Oxidoreductase/transition metal ion-binding protein (At5g52410), Arabidopsis thaliana [A0A1R7T3E3]

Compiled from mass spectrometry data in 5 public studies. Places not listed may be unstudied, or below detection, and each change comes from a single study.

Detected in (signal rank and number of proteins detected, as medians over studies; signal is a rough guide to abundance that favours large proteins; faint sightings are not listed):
- seedling | rank 2600 of 5800 (2 studies, 2200 to 2900)
- whole plant | rank 4400 of 10000 (1 study)
- seed | rank 4300 of 7800 (1 study)

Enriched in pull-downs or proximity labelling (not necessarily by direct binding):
- YFP-RH3 pull-down vs untransformed control, Pst DC3000 hrcC- inoculated — anti-GFP pull-downs from leaves of adult Arabidopsis thaliana plants inoculated with Pseudomonas syringae pv. tomato DC3000 hrcC- — quantified only in RH3 hrcC- (n=3)
- YFP-RH3 pull-down vs untransformed control, Pst DC3000 (HopZ1a) inoculated — anti-GFP pull-downs from leaves of adult Arabidopsis thaliana plants inoculated with Pseudomonas syringae pv. tomato DC3000 (HopZ1a) — quantified only in RH3 HopZ1a (n=3)